# Rasal2 – RAS protein activator like 2 in Mus musculus

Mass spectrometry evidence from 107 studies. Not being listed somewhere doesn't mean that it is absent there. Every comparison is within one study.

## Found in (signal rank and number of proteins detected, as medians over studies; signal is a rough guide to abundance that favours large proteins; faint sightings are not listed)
liver endothelial cells; no. 780 of 4100 (1 study)
liver sinusoidal endothelial cells; no. 1200 of 6500 (1 study)
forearm bone; no. 1400 of 6400 (1 study)
MIN6 cells; no. 1700 of 8300 (1 study)
femur; no. 1600 of 6200 (1 study)
glomerular endothelial cells; no. 1300 of 4000 (1 study)
thalamus; no. 2100 of 8800 (1 study)
small intestine; no. 1600 of 5200 (1 study)
C2C12 cells; no. 2000 of 7200 (1 study)
glomeruli; no. 2400 of 9700 (1 study)
prefrontal cortex; no. 1800 of 5600 (4 studies, 1000 to 3000)
cultured hippocampal neurons; no. 1700 of 4400 (1 study)
cerebral cortex; no. 2200 of 6700 (6 studies, 1500 to 3200)
cortical neurons; no. 2200 of 5900 (2 studies)
olfactory bulb; no. 2200 of 5200 (2 studies, 2000 to 2300)
kidney glomerulus; no. 3100 of 8800 (1 study)
brain; no. 2700 of 6000 (18 studies, middle half 2400 to 3500)
striatum; no. 2600 of 5600 (4 studies, 2100 to 3100)
hippocampus; no. 2900 of 6600 (12 studies, middle half 2600 to 3300)
cerebellum; no. 2900 of 6700 (2 studies, 2600 to 3200)
cortex; no. 2300 of 4200 (1 study)
mesangial cells; no. 2200 of 3500 (1 study)
forebrain; no. 3300 of 7600 (1 study)
dentate gyrus; no. 2700 of 4700 (1 study)
brown adipose tissue; no. 2700 of 4700 (1 study)
N9 microglia; no. 3200 of 6300 (1 study)
testis; no. 3500 of 7200 (3 studies, 3300 to 4700)
ML-1 cells; no. 3500 of 7100 (1 study)
kidney; no. 3800 of 8200 (2 studies, 3600 to 4000)
glomerulus; no. 3600 of 7400 (2 studies, 3300 to 4000)
spinal cord neural stem cells; no. 3100 of 5400 (1 study)
brain endothelial cells; no. 3500 of 6400 (2 studies, 2800 to 4100)
blood progenitor cells; no. 4000 of 8300 (1 study)
heart; no. 3600 of 6000 (2 studies, 2200 to 4900)
embryonic fibroblasts; no. 3900 of 7300 (4 studies, 3500 to 4400)
liver; no. 3900 of 6900 (10 studies, middle half 3800 to 4100)
cortical astrocytes; no. 3800 of 6500 (1 study)
lung; no. 3900 of 6300 (9 studies, middle half 3300 to 4300)
CGR8 cells; no. 3800 of 6000 (1 study)
NSC-34 cells; no. 3900 of 6300 (1 study)
NIH-3T3 cells; no. 4200 of 6800 (1 study)
thoracic aorta; no. 4600 of 7900 (1 study)
hippocampal neurons; no. 4500 of 7300 (2 studies, 4300 to 4600)
primary neurons; no. 5100 of 9200 (1 study)
CD8+ T cells; no. 4600 of 7700 (1 study)
hypothalamus; no. 4400 of 6600 (2 studies, 4000 to 4800)
podocytes; no. 4900 of 7400 (1 study)
spinal cord stem cell cultures; no. 5100 of 7700 (1 study)

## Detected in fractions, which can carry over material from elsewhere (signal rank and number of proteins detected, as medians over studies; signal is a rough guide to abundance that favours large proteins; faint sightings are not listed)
cerebral cortex, synaptoneurosomes; no. 1000 of 8600 (1 study)
cerebral cortex, synaptosomes; no. 1300 of 8100 (1 study)
brain, synaptoneurosomes; no. 1000 of 4300 (1 study)
hippocampus, synaptosomes; no. 1600 of 8100 (1 study)
C2C12 cells, cytoplasm; no. 1800 of 6900 (1 study)
striatum, synaptosomes; no. 1900 of 7800 (1 study)
C2C12 cells, nucleus; no. 1700 of 5800 (1 study)
cerebral cortex, cytosol; no. 2000 of 8200 (1 study)
embryonic stem cells, chromatin; no. 2200 of 7900 (1 study)

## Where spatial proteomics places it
endoplasmic reticulum-golgi intermediate compartment and cis-golgi; cortical neurons

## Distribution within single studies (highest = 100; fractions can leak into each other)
glomerular endothelial cells 100, mesangial cells 27, podocytes 5
brain 100, kidney 46, liver 43
small intestine 100, brain 44, kidney 29, lung 29, down to large intestine 12
frontal cortex 100, olfactory bulb 75, hippocampus 67, septum 61, down to cerebellum 40

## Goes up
4 weeks vs 1 week of age [brain of C57BL/6J mice]: 2.5-fold (n=9)
ethanol vs untreated, in Bbs4 knockout cells [mouse kidney medullary (KM) cells]: quantified only in Bbs4 KO EtOH (n=3)

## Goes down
CYLD-deficient vs wild-type, day 3 of reprogramming [mouse embryonic fibroblasts and early iPSC colonies during reprogramming with Yamanaka factors]: 2.2-fold (n=3)
CYLD-deficient vs wild-type, day 4 of reprogramming [mouse embryonic fibroblasts and early iPSC colonies during reprogramming with Yamanaka factors]: 2.4-fold (n=3)
Slc6a6 (TauT) knockout vs wild type [Lin-negative leukemia stem cells sorted from spleens of leukemic mice]: 1.7-fold (n=5)
old (24 months) vs young (3 months) [whole lung of C57BL/6 mice]: quantified only in young (n=4)
bleomycin-induced fibrosis at day 28 vs healthy day 0 [lung tissue of mice]: 1.6-fold (n=4)
postnatal day 15 vs day 10 [oocytes isolated from mouse ovaries]: 4.2-fold (n=6)

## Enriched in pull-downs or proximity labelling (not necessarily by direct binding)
PSD95 turboID vs no turboID [streptavidin pull-downs of biotinylated proteins from mouse cortical neurons]: 3.3-fold (n=2)
alpha-adducin pull-down vs control IgG [co-immunoprecipitates from cultured mouse hippocampal neurons (DIV 20)]: quantified only in adducin bait (n=2)
PSD95 intrabody-TurboID vs control TurboID, wild-type mice, 1 month [biotinylated proteins captured from hippocampal CA1 pyramidal neurons of mice]: 3.1-fold (n=4)
PSD95 intrabody-TurboID vs control TurboID, AppNL-G-F mice, 1 month [biotinylated proteins captured from hippocampal CA1 pyramidal neurons of mice]: 3.3-fold (n=4)
PSD95 intrabody-TurboID vs control TurboID, wild-type mice, 6 months [biotinylated proteins captured from hippocampal CA1 pyramidal neurons of mice]: 3.4-fold (n=4)
PSD95 intrabody-TurboID vs control TurboID, AppNL-G-F mice, 6 months [biotinylated proteins captured from hippocampal CA1 pyramidal neurons of mice]: 3.1-fold (n=4); this study has 3 more such comparisons
PSD-targeted TurboID vs no TurboID [streptavidin pull-downs from somatosensory cortex of Tlx3-Cre mice (layer 5 IT neurons)]: quantified only in Tlx3 PSD (n=2)

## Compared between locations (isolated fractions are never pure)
cerebellum vs frontal cortex [Mus musculus]: 2.4-fold lower (n=8)
kidney vs brain [Mus musculus]: 2.2-fold lower (n=2)
liver vs brain [Mus musculus]: 2.3-fold lower (n=2)
lung vs liver, ZT10 [Mus musculus nuclear extract]: 2.9-fold higher (n=3)
mesangial cells vs endothelial cells [Mus musculus]: 3.1-fold lower (n=5)
podocytes vs endothelial cells [Mus musculus]: 20-fold lower (n=5)

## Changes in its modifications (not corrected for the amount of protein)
S1011 phosphorylation (E9PW37): 4OHT induction of cRAF-ErT2 (2 h) vs non-induced, both with DMSO [Erk1-knockout, Erk2-null mouse embryonic stem cells expressing analogue-sensitive Erk2 Q103A and inducible cRAF-ErT2]: 1.4-fold higher (n=3)
S1015 phosphorylation (E9PW37): TNF vs untreated, both insulin-stimulated [mouse 3T3-L1 adipocytes differentiated in culture]: 3.9-fold higher (n=4)
S1075 phosphorylation (E9PW37): HBSS starvation (1 h) vs fed DMEM, in ULK1-re-expressing cells [ULK1/ULK2 double knockout mouse embryonic fibroblasts]: 1.8-fold lower (n=5)
S1241 phosphorylation (D3YUS5): high KCl (56 mM, 5 min) vs low KCl (5.6 mM, 5 min) [cultured hippocampal neurons from mouse embryos (DIV21)]: 1.7-fold lower (n=4)
S133 phosphorylation (E9PW37): HBSS starvation (1 h) vs fed DMEM, in ULK1-re-expressing cells [ULK1/ULK2 double knockout mouse embryonic fibroblasts]: 1.6-fold lower (n=5)
S140 phosphorylation (D3YUS5): high KCl (56 mM, 5 min) vs low KCl (5.6 mM, 5 min) [cultured hippocampal neurons from mouse embryos (DIV21)]: 2.4-fold lower (n=4)
S182 phosphorylation (E9PW37): HBSS starvation (1 h) vs fed DMEM, in ULK1-re-expressing cells [ULK1/ULK2 double knockout mouse embryonic fibroblasts]: 2.1-fold lower (n=5)
S812 phosphorylation (E9PW37): HBSS starvation (1 h) vs fed DMEM, in ULK1-re-expressing cells [ULK1/ULK2 double knockout mouse embryonic fibroblasts]: 1.7-fold lower (n=5)
S880 phosphorylation (D3YUS5): high KCl (56 mM, 5 min) vs low KCl (5.6 mM, 5 min) [cultured hippocampal neurons from mouse embryos (DIV21)]: 4-fold lower (n=4)
S940 phosphorylation (D3YUS5): pilocarpine-induced status epilepticus vs mock treatment, both 4 h after, diazepam given to both [hippocampus of adult male C57BL/6N mice]: 1.4-fold higher (n=4)
S950 phosphorylation (E9PW37): HBSS starvation (1 h) vs fed DMEM, in ULK1-re-expressing cells [ULK1/ULK2 double knockout mouse embryonic fibroblasts]: 2.4-fold lower (n=5)
S960 phosphorylation (D3YUS5): pilocarpine-induced status epilepticus vs mock treatment, both 4 h after, diazepam given to both [hippocampus of adult male C57BL/6N mice]: 1.4-fold lower (n=4)
S963 phosphorylation (D3YUS5): pilocarpine-induced status epilepticus vs mock treatment, both 4 h after, diazepam given to both [hippocampus of adult male C57BL/6N mice]: 1.4-fold lower (n=4)
S967 phosphorylation (D3YUS5): pilocarpine-induced status epilepticus vs mock treatment, both 4 h after, diazepam given to both [hippocampus of adult male C57BL/6N mice]: 1.3-fold lower (n=4)
S986 phosphorylation (UID20038): 0.1 Gy X-rays vs unirradiated, 24 h after irradiation [mouse IB10 embryonic stem cells]: 2.1-fold lower (n=6)
T971 phosphorylation (D3YUS5): pilocarpine-induced status epilepticus vs mock treatment, both 4 h after, diazepam given to both [hippocampus of adult male C57BL/6N mice]: 1.5-fold higher (n=4)